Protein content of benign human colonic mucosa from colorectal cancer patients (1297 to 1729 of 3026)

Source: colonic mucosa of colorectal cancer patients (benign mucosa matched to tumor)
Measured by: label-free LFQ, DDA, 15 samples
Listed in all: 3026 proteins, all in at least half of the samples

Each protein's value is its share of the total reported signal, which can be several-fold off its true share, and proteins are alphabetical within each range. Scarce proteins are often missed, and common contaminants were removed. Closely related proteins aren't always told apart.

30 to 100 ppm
A0A0X9UWK7 – MS-D4 heavy chain variable region
A0A193CHQ9 – 10E8 heavy chain variable region
A8K6Q8 – Transferrin receptor protein 1
ABCC3 – ATP-binding cassette sub-family C member 3
ACAD9 – Complex I assembly factor ACAD9, mitochondrial
ACBD3 – Golgi resident protein GCP60
ACIN1 – Apoptotic chromatin condensation inducer in the nucleus
ACOT11 – Acyl-coenzyme A thioesterase 11
ACOT13 – Acyl-coenzyme A thioesterase 13
ACOT9 – Acyl-coenzyme A thioesterase 9, mitochondrial
ACP1 – Low molecular weight phosphotyrosine protein phosphatase
ACTR1B – Beta-centractin
ADIRF – Adipogenesis regulatory factor
ADSL – Adenylosuccinate lyase
AFG3L2 – Mitochondrial inner membrane m-AAA protease component AFG3L2
AGK – Acylglycerol kinase, mitochondrial
AHNAK2 – Protein AHNAK2
AIMP1 – Aminoacyl tRNA synthase complex-interacting multifunctional protein 1
AIMP2 – Aminoacyl tRNA synthase complex-interacting multifunctional protein 2
AK4 – Adenylate kinase 4, mitochondrial
ALDH16A1 – Aldehyde dehydrogenase family 16 member A1
ALDH3A2 – Aldehyde dehydrogenase family 3 member A2
ALDH5A1 – Succinate-semialdehyde dehydrogenase, mitochondrial
ALYREF – THO complex subunit 4
ANP32B – Acidic leucine-rich nuclear phosphoprotein 32 family member B
AP2M1 – AP-2 complex subunit mu
AP3B1 – AP-3 complex subunit beta-1
APOC3 – Apolipoprotein C-III
APOE – Apolipoprotein E
APPL1 – DCC-interacting protein 13-alpha
ARF5 – ADP-ribosylation factor 5
ARPC1B – Actin-related protein 2/3 complex subunit 1B
ARPC5 – Actin-related protein 2/3 complex subunit 5
ARRB1 – Beta-arrestin-1
ATP1B3 – Sodium/potassium-transporting ATPase subunit beta-3
ATP2A3 – Sarcoplasmic/endoplasmic reticulum calcium ATPase 3
ATP5ME – ATP synthase F(0) complex subunit e, mitochondrial
ATP5MK – ATP synthase F(0) complex subunit k, mitochondrial
B3KW79 – Carboxypeptidase
B4DVA8 – Cadherin-17
BAG2 – BAG family molecular chaperone regulator 2
BAG3 – BAG family molecular chaperone regulator 3
BCAS1 – Breast carcinoma-amplified sequence 1
BID – BH3-interacting domain death agonist
BIN1 – Myc box-dependent-interacting protein 1
BPNT1 – 3'(2'),5'-bisphosphate nucleotidase 1
BROX – BRO1 domain-containing protein BROX
BTF3 – Transcription factor BTF3
BUB3 – Mitotic checkpoint protein BUB3
BZW1 – eIF5-mimic protein 2
C1QA – Complement C1q subcomponent subunit A
C1R – Complement C1r subcomponent
CALB2 – Calretinin
CAP2 – Adenylyl cyclase-associated protein 2
CAPRIN1 – Caprin-1
CARHSP1 – Calcium-regulated heat-stable protein 1
CARM1 – Histone-arginine methyltransferase CARM1
CARS1 – Cysteine--tRNA ligase, cytoplasmic
CASK – Peripheral plasma membrane protein CASK
CASP6 – Caspase-6
CCAR1 – Cell division cycle and apoptosis regulator protein 1
CD14 – Monocyte differentiation antigen CD14
CD44 – CD44 antigen
CD59 – CD59 glycoprotein
CDV3 – Protein CDV3 homolog
CEACAM5 – Cell adhesion molecule CEACAM5
CHD4 – Chromodomain-helicase-DNA-binding protein 4
CIRBP – Cold-inducible RNA-binding protein
CLCA4 – Calcium-activated chloride channel regulator 4
CLEC3B – Tetranectin
CNPY2 – Protein canopy homolog 2
COL12A1 – Collagen alpha-1(XII) chain
COL4A1 – Collagen alpha-1(IV) chain
COMMD1 – COMM domain-containing protein 1
COPS2 – COP9 signalosome complex subunit 2
COQ9 – Ubiquinone biosynthesis protein COQ9, mitochondrial
CPSF6 – Cleavage and polyadenylation specificity factor subunit 6
CRK – Adapter molecule crk
CRKL – Crk-like protein
CSNK2A1 – Casein kinase II subunit alpha
CST3 – Cystatin-C
CYB5A – Cytochrome b5
CYRIB – CYFIP-related Rac1 interactor B
CZIB – CXXC motif containing zinc binding protein
DAG1 – Dystroglycan 1
DBT – Lipoamide acyltransferase component of branched-chain alpha-keto acid dehydrogenase complex, mitochondrial
DCPS – m7GpppX diphosphatase
DCTPP1 – dCTP pyrophosphatase 1
DCXR – L-xylulose reductase
DDRGK1 – DDRGK domain-containing protein 1
DDX19A – ATP-dependent RNA helicase DDX19A
DHRS11 – Dehydrogenase/reductase SDR family member 11
DIAPH1 – Protein diaphanous homolog 1
DKC1 – H/ACA ribonucleoprotein complex subunit DKC1
DNAJA1 – DnaJ homolog subfamily A member 1
DNAJC3 – DnaJ homolog subfamily C member 3
DSC2 – Desmocollin-2
DUSP3 – Dual specificity protein phosphatase 3
DYNLRB1 – Dynein light chain roadblock-type 1
DYNLT1 – Dynein light chain Tctex-type 1
ECPAS – Proteasome adapter and scaffold protein ECM29
EFEMP1 – EGF-containing fibulin-like extracellular matrix protein 1
EHHADH – Peroxisomal bifunctional enzyme
EIF3D – Eukaryotic translation initiation factor 3 subunit D
EIF3G – Eukaryotic translation initiation factor 3 subunit G
EIF3H – Eukaryotic translation initiation factor 3 subunit H
EIF4E – Eukaryotic translation initiation factor 4E
EIF4G2 – Eukaryotic translation initiation factor 4 gamma 2
ELAVL1 – ELAV-like protein 1
EML1 – Echinoderm microtubule-associated protein-like 1
ENOPH1 – Enolase-phosphatase E1
EPB41L3 – Band 4.1-like protein 3
ERGIC1 – Endoplasmic reticulum-Golgi intermediate compartment protein 1
ERH – Enhancer of rudimentary homolog
FAM114A1 – Protein NOXP20
FAM120A – Constitutive coactivator of PPAR-gamma-like protein 1
FAM162A – Protein FAM162A
FAM98B – Protein FAM98B
FAU – Ubiquitin-like FUBI-ribosomal protein eS30 fusion protein
FBL – rRNA 2'-O-methyltransferase fibrillarin
FDPS – Farnesyl pyrophosphate synthase
FKBP3 – Peptidyl-prolyl cis-trans isomerase FKBP3
FLOT1 – Flotillin-1
FMC1/LUC7L2 – Protein FMC1 homolog
FUS – RNA-binding protein FUS
G3BP1 – Ras GTPase-activating protein-binding protein 1
G9BZK0 – Glyceraldehyde-3-phosphate dehydrogenase
GAK – Cyclin-G-associated kinase
GATC – Glutamyl-tRNA(Gln) amidotransferase subunit C, mitochondrial
GBA1 – Lysosomal acid glucosylceramidase
GCLC – Glutamate--cysteine ligase catalytic subunit
GLIPR2 – Golgi-associated plant pathogenesis-related protein 1
GLS – Glutaminase kidney isoform, mitochondrial
GM2A – Ganglioside GM2 activator
GMPS – GMP synthase [glutamine-hydrolyzing]
GNAS – Guanine nucleotide-binding protein G(s) subunit alpha isoforms short
GNB4 – Guanine nucleotide-binding protein subunit beta-4
GNG12 – Guanine nucleotide-binding protein G(I)/G(S)/G(O) subunit gamma-12
GNPDA1 – Glucosamine-6-phosphate deaminase 1
GOLGB1 – Golgin subfamily B member 1
GOLPH3L – Golgi phosphoprotein 3-like
GPNMB – Transmembrane glycoprotein NMB
GPX2 – Glutathione peroxidase 2
GRN – Progranulin
GSKIP – GSK3B-interacting protein
GTF2I – General transcription factor II-I
H1-2 – Histone H1.2
HACD3 – Very-long-chain (3R)-3-hydroxyacyl-CoA dehydratase 3
HAGH – Hydroxyacylglutathione hydrolase, mitochondrial
HCFC1 – Host cell factor 1
HDAC1 – Histone deacetylase 1
HEBP1 – Heme-binding protein 1
HEPH – Hephaestin
HLA-A – HLA class I histocompatibility antigen, A alpha chain
HMGCS1 – Hydroxymethylglutaryl-CoA synthase, cytoplasmic
HNRNPDL – Heterogeneous nuclear ribonucleoprotein D-like
HSBP1 – Heat shock factor-binding protein 1
HSPB7 – Heat shock protein beta-7
HTATIP2 – Protein HTATIP2
IDH3G – Isocitrate dehydrogenase [NAD] subunit gamma, mitochondrial
IGKV4-1 – Immunoglobulin kappa variable 4-1
IPO9 – Importin-9
ITGA7 – Integrin alpha-7
ITGAV – Integrin alpha-V
ITIH3 – Inter-alpha-trypsin inhibitor heavy chain H3
KLC4 – Kinesin light chain 4
KNS2 – Kinesin light chain 1
LAMTOR5 – Ragulator complex protein LAMTOR5
LDB3 – LIM domain-binding protein 3
LETM1 – Mitochondrial proton/calcium exchanger protein
LGALS9 – Galectin-9
LIMS1 – LIM and senescent cell antigen-like-containing domain protein 1
LMO7 – LIM domain only protein 7
LSM2 – U6 snRNA-associated Sm-like protein LSm2
MANF – Mesencephalic astrocyte-derived neurotrophic factor
MAP1S – Microtubule-associated protein 1S
MAP2K2 – Dual specificity mitogen-activated protein kinase kinase 2
MARS1 – Methionine--tRNA ligase, cytoplasmic
MAT2A – S-adenosylmethionine synthase isoform type-2
MCM4 – DNA replication licensing factor MCM4
MCU – Calcium uniporter protein, mitochondrial
METAP1 – Methionine aminopeptidase 1
MGLL – Monoglyceride lipase
MICOS13 – MICOS complex subunit MIC13
MPI – Mannose-6-phosphate isomerase
MTREX – Exosome RNA helicase MTR4
MYL1/MYL3 – Myosin light chain 1/3, skeletal muscle isoform
MYO1B – Unconventional myosin-Ib
MYO1E – Unconventional myosin-Ie
MYO6 – Unconventional myosin-VI
NAP1L1 – Nucleosome assembly protein 1-like 1
NDUFAB1 – Acyl carrier protein, mitochondrial
NDUFB9 – NADH dehydrogenase [ubiquinone] 1 beta subcomplex subunit 9
NDUFS5 – NADH dehydrogenase [ubiquinone] iron-sulfur protein 5
NDUFS6 – NADH dehydrogenase [ubiquinone] iron-sulfur protein 6, mitochondrial
NDUFS8 – NADH dehydrogenase [ubiquinone] iron-sulfur protein 8, mitochondrial
NES – Nestin
NEXN – Nexilin
NME1 – Nucleoside diphosphate kinase A
NOMO2/NOMO3 – BOS complex subunit NOMO2
NPC2 – NPC intracellular cholesterol transporter 2
NPEPL1 – Probable aminopeptidase NPEPL1
NSUN2 – RNA cytosine C(5)-methyltransferase NSUN2
NT5C3A – Cytosolic 5'-nucleotidase 3A
NUCB2 – Nucleobindin-2
NUP93 – Nuclear pore complex protein Nup93
OLFML1 – Olfactomedin-like protein 1
P0DOX2 – Immunoglobulin alpha-2 heavy chain
PDIA5 – Protein disulfide-isomerase A5
PEF1 – Peflin
PFDN5 – Prefoldin subunit 5
PITPNB – Phosphatidylinositol transfer protein beta isoform
PLCB3 – 1-phosphatidylinositol 4,5-bisphosphate phosphodiesterase beta-3
PML – Protein PML
PMPCA – Mitochondrial-processing peptidase subunit alpha
PON2 – Serum paraoxonase/arylesterase 2
PPCS – Phosphopantothenate--cysteine ligase
PPM1F – Protein phosphatase 1F
PPP2R2A – Serine/threonine-protein phosphatase 2A 55 kDa regulatory subunit B alpha isoform
PRKAG1 – 5'-AMP-activated protein kinase subunit gamma-1
PRKAR2B – cAMP-dependent protein kinase type II-beta regulatory subunit
PRKCA – Protein kinase C alpha type
PRMT1 – Protein arginine N-methyltransferase 1
PSMD12 – 26S proteasome non-ATPase regulatory subunit 12
PSMF1 – Proteasome inhibitor PI31 subunit
PSPC1 – Paraspeckle component 1
PTER – N-acetyltaurine hydrolase
PTGFRN – Prostaglandin F2 receptor negative regulator
PTMA – Prothymosin alpha
PTPN11 – Tyrosine-protein phosphatase non-receptor type 11
PTRHD1 – Putative peptidyl-tRNA hydrolase PTRHD1
PURA – Transcriptional activator protein Pur-alpha
Q6P5S3 – Ig-like domain-containing protein
Q8TCD0 – Ig-like domain-containing protein
QDPR – Dihydropteridine reductase
QPRT – Nicotinate-nucleotide pyrophosphorylase [carboxylating]
QSOX1 – Sulfhydryl oxidase 1
RAB1A – Ras-related protein Rab-1A
RAD23A – UV excision repair protein RAD23 homolog A
RALY – RNA-binding protein Raly
RANBP2 – E3 SUMO-protein ligase RanBP2
RANGAP1 – Ran GTPase-activating protein 1
RAVER1 – Ribonucleoprotein PTB-binding 1
RBM39 – RNA-binding protein 39
RETSAT – All-trans-retinol 13,14-reductase
RHOC – Rho-related GTP-binding protein RhoC
RO60 – RNA-binding protein RO60
ROCK2 – Rho-associated protein kinase 2
RPA1 – Replication protein A 70 kDa DNA-binding subunit
RPA2 – Replication protein A 32 kDa subunit
RPA3 – Replication protein A 14 kDa subunit
RPL13A/RPL13AP3 – Large ribosomal subunit protein uL13
RPL21 – Large ribosomal subunit protein eL21
RPL26L1/RPL26 – Ribosomal protein uL24-like
RPL27 – Large ribosomal subunit protein eL27
RPL27A – Large ribosomal subunit protein uL15
RPL34 – Large ribosomal subunit protein eL34
RPS23 – Small ribosomal subunit protein uS12
RPS26/RPS26P11 – Small ribosomal subunit protein eS26
RPS27L – Ribosomal protein eS27-like
RPS28 – Small ribosomal subunit protein eS28
RPS29 – Small ribosomal subunit protein uS14
RPS6KA3 – Ribosomal protein S6 kinase alpha-3
RTN3 – Reticulon-3
RUVBL2 – RuvB-like 2
S100A13 – Protein S100-A13
S6BGD6 – IgG L chain
SAFB – Scaffold attachment factor B1
SCGN – Secretagogin
SDF4 – 45 kDa calcium-binding protein
SEC22B – Vesicle-trafficking protein SEC22b
SEC23IP – SEC23-interacting protein
SEC24C – Protein transport protein Sec24C
SEC61A1 – Protein transport protein Sec61 subunit alpha isoform 1
SEPHS1 – Selenide, water dikinase 1
SEPTIN6 – Septin-6
SEPTIN8 – Septin-8
SF1 – Splicing factor 1
SF3A3 – Splicing factor 3A subunit 3
SF3B4 – Splicing factor 3B subunit 4
SFXN1 – Sideroflexin-1
SH3GLB1 – Endophilin-B1
SKIC8 – Superkiller complex protein 8
SLC25A12 – Electrogenic aspartate/glutamate antiporter SLC25A12, mitochondrial
SLC25A4 – ADP/ATP translocase 1
SLIRP – SRA stem-loop-interacting RNA-binding protein, mitochondrial
SMARCA4 – SWI/SNF-related matrix-associated actin-dependent regulator of chromatin subfamily A member 4
SNRNP70 – U1 small nuclear ribonucleoprotein 70 kDa
SNRPA1 – U2 small nuclear ribonucleoprotein A'
SNRPD2 – Small nuclear ribonucleoprotein Sm D2
SNRPD3 – Small nuclear ribonucleoprotein Sm D3
SNRPG/SNRPGP15 – Small nuclear ribonucleoprotein G
SNX1 – Sorting nexin-1
SNX5 – Sorting nexin-5
SNX9 – Sorting nexin-9
SORBS3 – Vinexin
SPRYD4 – SPRY domain-containing protein 4
SRP14 – Signal recognition particle 14 kDa protein
SRP72 – Signal recognition particle subunit SRP72
SRRT – Serrate RNA effector molecule homolog
SRSF2 – Serine/arginine-rich splicing factor 2
SSR1 – Translocon-associated protein subunit alpha
SSRP1 – FACT complex subunit SSRP1
ST14 – Suppressor of tumorigenicity 14 protein
STARD10 – START domain-containing protein 10
STK39 – STE20/SPS1-related proline-alanine-rich protein kinase
STXBP3 – Syntaxin-binding protein 3
SUGT1 – Protein SGT1 homolog
SUN2 – SUN domain-containing protein 2
SUPT16H – FACT complex subunit SPT16
SYAP1 – Synapse-associated protein 1
TBCB – Tubulin-folding cofactor B
TBRG4 – FAST kinase domain-containing protein 4
TFG – Protein TFG
THRAP3 – Thyroid hormone receptor-associated protein 3
TINAGL1 – Tubulointerstitial nephritis antigen-like
TMED2 – Transmembrane emp24 domain-containing protein 2
TMEM43 – Transmembrane protein 43
TMOD2 – Tropomodulin-2
TOM1 – Target of Myb1 membrane trafficking protein
TOP1 – DNA topoisomerase 1
TRMT10C – tRNA methyltransferase 10 homolog C
TRPM4 – Transient receptor potential cation channel subfamily M member 4
TUBA1C – Tubulin alpha-1C chain
TWF1 – Twinfilin-1
TXN2 – Thioredoxin, mitochondrial
U2AF1 – Splicing factor U2AF 35 kDa subunit
UAP1 – UDP-N-acetylhexosamine pyrophosphorylase
UBA2 – SUMO-activating enzyme subunit 2
UBA3 – NEDD8-activating enzyme E1 catalytic subunit
UBA5 – Ubiquitin-like modifier-activating enzyme 5
UBE2D3/UBE2D2 – Ubiquitin-conjugating enzyme E2 D3
UBR4 – E3 ubiquitin-protein ligase UBR4
UBXN1 – UBX domain-containing protein 1
UCHL3 – Ubiquitin carboxyl-terminal hydrolase isozyme L3
UGT1A10 – UDP-glucuronosyltransferase 1A10
UMPS – Uridine 5'-monophosphate synthase
UNC45A – Protein unc-45 homolog A
UROD – Uroporphyrinogen decarboxylase
V-kappa-3 – Rheumatoid factor D5 light chain
VILL – Villin-like protein
VPS13C – Intermembrane lipid transfer protein VPS13C
WASF2 – Actin-binding protein WASF2
YARS1 – Tyrosine--tRNA ligase, cytoplasmic
YBX3 – Y-box-binding protein 3

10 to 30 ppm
ACTL6A – Actin-like protein 6A
ANK3 – Ankyrin-3
ANPEP – Aminopeptidase N
AP3D1 – AP-3 complex subunit delta-1
APCS – Serum amyloid P-component
BCAP31 – B-cell receptor-associated protein 31
BCLAF1 – Bcl-2-associated transcription factor 1
BLMH – Bleomycin hydrolase
C1QC – Complement C1q subcomponent subunit C
C7 – Complement component C7
CBR3 – Carbonyl reductase [NADPH] 3
CDC5L – Cell division cycle 5-like protein
COASY – Bifunctional coenzyme A synthase
COL4A2 – Collagen alpha-2(IV) chain
COPS8 – COP9 signalosome complex subunit 8
COX7C – Cytochrome c oxidase subunit 7C, mitochondrial
CTBP1 – C-terminal-binding protein 1
CTSA – Lysosomal protective protein
CYB5R1 – NADH-cytochrome b5 reductase 1
CYBB – NADPH oxidase 2
DNAJB1 – DnaJ homolog subfamily B member 1
DNAJB11 – DnaJ homolog subfamily B member 11
EPS8L2 – Epidermal growth factor receptor kinase substrate 8-like protein 2
FAF2 – FAS-associated factor 2
FBLN2 – Fibulin-2
FKBP5 – Peptidyl-prolyl cis-trans isomerase FKBP5
GBF1 – Golgi-specific brefeldin A-resistance guanine nucleotide exchange factor 1
GBP2 – Guanylate-binding protein 2
GFM1 – Elongation factor G, mitochondrial
GMPR2 – GMP reductase 2
GPX3 – Glutathione peroxidase 3
GSDMB – Gasdermin-B
HAAO – 3-hydroxyanthranilate 3,4-dioxygenase
IRGQ – Immunity-related GTPase family Q protein
ISOC1 – Isochorismatase domain-containing protein 1
IST1 – IST1 homolog
ITGA2 – Integrin alpha-2
ITPA – Inosine triphosphate pyrophosphatase
KGD4 – Alpha-ketoglutarate dehydrogenase component 4
LAMTOR1 – Ragulator complex protein LAMTOR1
LRRFIP1 – Leucine-rich repeat flightless-interacting protein 1
LYZ – Lysozyme C
MAVS – Mitochondrial antiviral-signaling protein
MCTS1 – Malignant T-cell-amplified sequence 1
ME1 – NADP-dependent malic enzyme
MMUT – Methylmalonyl-CoA mutase, mitochondrial
MRI1 – Methylthioribose-1-phosphate isomerase
MUC13 – Mucin-13
MYO18A – Unconventional myosin-XVIIIa
NDUFA13 – NADH dehydrogenase [ubiquinone] 1 alpha subcomplex subunit 13
NHLRC2 – NHL repeat-containing protein 2
NOP56 – Nucleolar protein 56
NT5C2 – Cytosolic purine 5'-nucleotidase
NUDC – Nuclear migration protein nudC
PGM3 – Phosphoacetylglucosamine mutase
PLD3 – 5'-3' exonuclease PLD3
PNPT1 – Polyribonucleotide nucleotidyltransferase 1, mitochondrial
PON1 – Serum paraoxonase/arylesterase 1
PPIF – Peptidyl-prolyl cis-trans isomerase F, mitochondrial
PPP1R1B – Protein phosphatase 1 regulatory subunit 1B
PSMD8 – 26S proteasome non-ATPase regulatory subunit 8
PTBP3 – Polypyrimidine tract-binding protein 3
PTGIS – Prostacyclin synthase
PTGR2 – Prostaglandin reductase 2
RBM25 – RNA-binding protein 25
RBMX – RNA-binding motif protein, X chromosome
RPL18A – 60S ribosomal protein L18a
SCRN2 – Secernin-2
SDSL – Serine dehydratase-like
SEC16A – Protein transport protein Sec16A
SELENOF – Selenoprotein F
SLC4A4 – Electrogenic sodium bicarbonate cotransporter 1
SLK – STE20-like serine/threonine-protein kinase
SMC3 – Structural maintenance of chromosomes protein 3
SNRPF – Small nuclear ribonucleoprotein F
SNU13 – NHP2-like protein 1
SNX12 – Sorting nexin-12
SNX6 – Sorting nexin-6
SRP54 – Signal recognition particle subunit SRP54
SRP9 – Signal recognition particle 9 kDa protein
SRSF10 – Serine/arginine-rich splicing factor 10
STT3A – Dolichyl-diphosphooligosaccharide--protein glycosyltransferase subunit STT3A
STXBP2 – Syntaxin-binding protein 2
TAP1 – Antigen peptide transporter 1
TIPRL – TIP41-like protein
TPD52 – Tumor protein D52
TSNAX – Translin-associated protein X
UBQLN4 – Ubiquilin-4